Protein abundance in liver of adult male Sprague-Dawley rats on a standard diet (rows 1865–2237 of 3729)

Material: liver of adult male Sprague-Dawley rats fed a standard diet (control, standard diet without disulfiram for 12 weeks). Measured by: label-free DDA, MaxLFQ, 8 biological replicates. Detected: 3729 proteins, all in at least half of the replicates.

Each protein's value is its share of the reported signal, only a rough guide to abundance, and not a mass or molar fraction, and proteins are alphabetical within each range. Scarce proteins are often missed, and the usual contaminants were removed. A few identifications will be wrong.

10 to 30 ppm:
A0A0G2JTX9; A0A0G2JUX5; Aarsd1 [Q5XI97]; Abcb4 [Q08201]; Abhd1 [Q5RK23]; Acsf2 [Q499N5]; Acsl5 [F1LPB3]; Acsm2 [O70490]; Actr1a [P85515]; Adpgk [G3V784]; Agk [D3Z9L0]; Ahcyl1 [B5DFN2]; Aimp2 [Q32PX2]; Aip [Q5FWY5]; Akap1 [O88884]; Akr1c15 [D3ZF77]; Ankfy1 [D4A1J6]; Ap2s1 [P62744]; Ap3b1 [D3ZIF5]; Apoo [M0R7G4]; Arfgap1 [Q62848]; Arl1 [P61212]; Arpp19 [Q712U5]; Asah1 [Q6P7S1].
Asmtl [D4AA35]; Aspscr1 [A0A0G2JWF4]; Atp6v0d1 [Q5M7T6]; Atp6v1e1 [Q6PCU2]; Atp6v1g1 [B2GUV5]; Atxn10 [Q9ER24]; Atxn2 [F1M049]; Azgp1 [Q63678]; Bag6 [Q6MG49]; Bcl2l13 [D3ZT71]; Bclaf1 [B1WC16]; Bcs1l [Q5XIM0]; Bdh2 [D4A1J4]; Bola1 [Q06C60]; C4bpa [Q63514]; C5 [P08650]; Ca14 [A2IBE0]; Cab39 [A0A0G2JZH0]; Capns1 [Q64537]; Cask [Q62915]; Ccar1 [D4A2P1]; Ccdc51 [Q5PPN7]; Ccdc93 [Q5BJT7]; Ccz1 [A0A140UHX9].
Cd163 [A0A0G2JVY2]; Cd302 [Q5FVR3]; Cd68 [Q4FZY1]; Cdc42bpb [Q7TT49]; Cdc5l [O08837]; Cdh1 [Q9R0T4]; Ces2g [D3ZXQ0]; Cgnl1 [D4A3V5]; Chd4 [E9PU01]; Ciao1 [Q5M7T1]; Ciapin1 [Q5XID1]; Col14a1 [D3ZZT9]; Col1a1 [P02454]; Col4a1 [F1MA59]; Cops3 [Q68FW9]; Cops5 [F7EUU4]; Cops6 [D3ZI16]; Cops8 [Q6P4Z9]; Coq7 [Q63619]; Coro1a [Q91ZN1]; Coro7 [O35828]; Cox15 [D4A414]; Cpsf1 [B5DEL2]; Cpsf6 [D3ZPL1].
Creg1 [B2GUX7]; Crk [Q63768]; Csk [P32577]; Csnk2b [P67874]; Ctbp1 [Q9Z2F5]; Ctbs [Q01460]; Cyfip1 [D4A8H8]; Cyp2d4 [Q64680]; Cyp4v2 [A2RRT9]; Dcaf8 [Q5U2M6]; Dcps [Q8K4F7]; Ddx19a [Q68FX3]; Ddx46 [Q62780]; Dek [Q6AXS3]; Denr [D3ZU54]; Dglucy [D4A9W3]; Dhcr24 [Q5BQE6]; Dhrs7 [D4A0T8]; Dnajb12 [Q5FVC4]; Dnajc19 [M0R6L8]; Dnph1 [O35820]; Dpt [B2RZ77]; Drg1 [Q5I0F0]; Dtx3l [D3Z8X6].
Dynlrb1 [P62628]; Ece1 [P42893]; Ecm1 [Q62894]; Ecpas [F1M446]; Ecsit [Q5XIC2]; Edf1 [P69736]; Efl1 [D3ZXJ5]; Eif2ak2 [Q63184]; Eif2b2 [Q62818]; Eif4g2 [F1LN59]; Emc3 [Q5U2V8]; Emc7 [D3ZQL1]; Emilin1 [D3Z9E1]; Eml4 [A0A0G2K2Z0]; Epb41l5 [Q5FVG2]; Eps15l1 [D3ZJR1]; F12 [D3ZTE0]; F7FA68; Fam136a [B0BN94]; Fam210a [Q5XIJ4]; Fam241b [M0R549]; Farp2 [D3ZFK8]; Fbxo4 [D3ZIH4]; Fcgrt [P13599].
Fcho2 [D3ZYR1]; Fermt3 [B2GVB9]; Fkbp5 [Q5U2T9]; Flad1 [D4A4P4]; Flot1 [Q9Z1E1]; Fubp1 [Q32PX7]; Fubp3 [G3V829]; Fxr1 [Q5XI81]; Fyco1 [D3Z9D2]; Gak [P97874]; Ganc [D4A7G5]; Gart [G3V918]; Gfer [Q63042]; Ggcx [O88496]; Gng12 [G3V6P8]; Gns [Q32KJ5]; Grb14 [O88900]; Hcfc1 [D3ZN95]; Hdhd2 [Q6QI86]; Hdhd5 [D3ZQB6]; Hectd1 [D3ZLS5]; Hgs [Q9JJ50]; Hint3 [Q8K3P7]; Hm13 [D3ZP98].
Hmgb2 [P52925]; Hnrnpll [D4A3E1]; Hnrnpul1 [D4A962]; Hras [P20171]; Ifi35 [Q5M849]; ifitm3 [P26376]; Ilf2 [Q7TP98]; Impdh2 [E9PU28]; Ipo5 [D4A781]; Itga5 [A0A0G2K1E2]; Itsn1 [Q9WVE9]; Jpt2 [Q5BK20]; Kpna6 [A0A0G2JZS1]; Krt19 [Q63279]; L3hypdh [D3ZV91]; Lamtor1 [Q6P791]; Lancl1 [Q9QX69]; Letmd1 [G3V996]; Lgals1 [P11762]; Lgals3 [P08699]; Lgals3bp [O70513]; Lpgat1 [F1LTX8]; Lrrc40 [G3V7I7]; Lsm8 [B2RZB6].
M0R9U2; Macf1 [D3ZHV2]; Maip1 [Q6AY04]; Map2k4 [F1LP57]; Mapre1 [Q66HR2]; Marcks [P30009]; Mbl2 [P08661]; Mbnl1 [F1M9N4]; Mcat [D3ZPF2]; Mcts1 [Q4G009]; Mdp1 [D4A4U3]; Memo1 [Q4QQR9]; Mesd [Q5U2R7]; Metap2 [P38062]; Mettl26 [Q497C3]; Mfn2 [Q8R500]; Mipep [Q01992]; Mmaa [D3ZNY3]; Mospd2 [A0A0G2K8D1]; Mrpl37 [Q6AXT0]; Msrb2 [Q4FZX5]; Mt-nd4 [P05508]; Mtr [Q9Z2Q4]; Myg1 [Q641W2].
Myh14 [F1LNF0]; Myl1 [P02600]; Myo6 [D4A5I9]; Naa15 [D3ZD89]; Nae1 [Q9Z1A5]; Nap1l4 [Q5U2Z3]; Ndufa11 [Q80W89]; Ndufb6 [D3ZZ21]; Nfu1 [D3ZA85]; Ngly1 [Q5XI55]; Nkd1 [D4AAV5]; Nmnat3 [F7F588]; Nolc1 [P41777]; Nudcd2 [Q5M823]; Nudt19 [Q6AYD9]; Nudt8 [D3ZEH6]; Nudt9 [Q5XIG0]; Numa1 [F7FF45]; Nup155 [P37199]; Nup210 [P11654]; Nup93 [Q66HC5]; Nup98 [P49793]; Optn [Q8R5M4]; Orm1 [P02764].
Os9 [Q5RKH6]; Osbp [D4A9D8]; Osgep [Q9WVS2]; P16391 (RT1 class I histocompatibility antigen, AA alpha chain); P81827 (Urinary protein 1); Pafah1b2 [O35264]; Palmd [Q4KM62]; Pam16 [D3ZZV1]; Parp3 [Q5U2U3]; Parp9 [A1A5Q1]; Pccb [P07633]; Pcmt1 [P22062]; Pcyt1a [P19836]; Pdcd4 [Q9JID1]; Pdcd6 [G3V7W1]; Pdcl3 [Q4KLJ8]; Pex19 [Q9QYU1]; Pfdn2 [B0BN18]; Pfdn5 [B5DFN4]; Pign [E9PTA5]; Pik3ap1 [F1M784]; Pkp2 [F1M7L9]; Pla2g12b [M0RCI5]; Plin3 [M0RA08].
Pml [F1M589]; Pnpla8 [D3ZRC4]; Polr2b [G3V8Y5]; Ppfibp2 [G3V9H6]; Ppm1f [Q9WVR7]; Ppp1cb [P62142]; Ppp1r7 [Q5HZV9]; Ppp2r2a [P36876]; Ppt1 [P45479]; Prelp [Q9EQP5]; Prpf40a [D3ZJ92]; Prrc1 [Q3T1I4]; Psmb5 [P28075]; Psmf1 [Q5XIU5]; Psph [Q5M819]; Ptcd3 [D3ZGM1]; Ptgs1 [Q63921]; Ptpmt1 [G3V7B6]; Ptpn6 [P81718]; Ptrh2 [Q5XI86]; Puf60 [Q9WV25]; Pxn [Q66H76]; Pym1 [D3ZGY1]; Qng1 [F7FM32].
Rab1b [P10536]; Rab5a [M0RC99]; Rab8a [P35280]; Rab9a [Q99P75]; Rabep1 [O35550]; Rai14 [Q5U312]; Raly [Q5PQR0]; Rbm25l1 [D3Z8R4]; Rbm8a [Q27W01]; Rbpms [A0A8I6G705]; Rdh10 [Q80ZF7]; Reep5 [B2RZ37]; Rhot1 [A1L1L6]; Rmnd1 [E9PU34]; Rock1 [Q63644]; Rps6ka1 [Q63531]; Rsu1 [D4A8F2]; Rtn4ip1 [B2GUZ6]; Rtp4 [D4A238]; S100a6 [P05964]; S100a8 [P50115]; S100a9 [P50116]; Sars2 [D3ZM09]; Sbds [Q5RK30].
Scarb1 [P97943]; Scarb2 [P27615]; Scfd2 [Q5U2R9]; Sco1 [G3V985]; Sec23b [D3ZCT7]; Sec62 [Q7TP42]; Sel1l [Q80Z70]; Selenof [Q923V8]; Serpina3k [P05545]; Serpina6 [P31211]; Serpind1 [Q64268]; Sf1 [F1LSC3]; Sfxn2 [G3V8N0]; Sfxn5 [Q8CFD0]; Sirt3 [C6ZII9]; Skic3 [D3ZL50]; Slc25a42 [P0C546]; Slc33a1 [Q6AYY8]; Slc39a7 [Q6MGB4]; Slco2a1 [Q00910]; Slirp [D4A4W6]; Smc1a [Q9Z1M9]; Smc3 [P97690]; Smdt1 [D4A7Y9].
Smpdl3a [Q641Z7]; Snrnp40 [D4A944]; Snrpb/Snrpn [P17136]; Snrpc [D3ZCL3]; Snrpg [B5DEP7]; Snx1 [Q99N27]; Snx6 [B5DEY8]; Spcs3 [D3ZF12]; Sri [B0BNJ1]; Srm [Q99MI5]; Srrt [M0R7E6]; Srsf4 [G3V798]; Srsf5 [Q09167]; Stab2 [F1LZZ6]; Stard5 [D3ZN38]; Stat2 [Q5XI26]; Stx12 [G3V7P1]; Stx17 [Q9Z158]; Sugt1 [B0BN85]; Taok3 [Q53UA7]; Tbcb [Q1RP74]; Tbcd [F1M1D5]; Tbrg4 [Q5M9G9]; Tcea1 [Q4KLL0].
Tex264 [Q5XIF0]; Timm10 [P62074]; Timm8b [P62078]; Tjp2 [Q3ZB99]; Tm9sf4 [Q4KLL4]; Tmco1 [Q5I0H4]; Tmed4 [G3V6N2]; Tmem11 [B0BN86]; Tmem214 [A1L1L2]; Tmem30a [Q6AY41]; Tmem97 [Q5U3Y7]; Tmx1 [Q52KJ9]; Tnpo1 [F1LQP9]; Tor1a [Q68G38]; Tpd52l2 [Q6PCT3]; Tram1 [Q5XI41]; Trnt1 [Q4VBH2]; Ttll12 [D4A1Q9]; Tut7 [D3ZKR9]; Txndc12 [Q498E0]; U2surp [D4A4B4]; Uba2 [F1LS72]; Uba3 [Q99MI7]; Uba5 [Q5M7A4].
Ubtf [P25977]; Ubxn4 [Q5HZY0]; Uchl5 [Q5HZY3]; Ufd1 [Q9ES53]; Usp15 [Q9R085]; Usp24 [F1LSM0]; Usp7 [Q4VSI4]; Vamp3 [P63025]; Vps26b [B1WBS4]; Washc5 [F1M1B3]; Xpo7 [A0A0G2JWA3]; Xrn2 [D4A914]; Yme1l1 [Q925S8].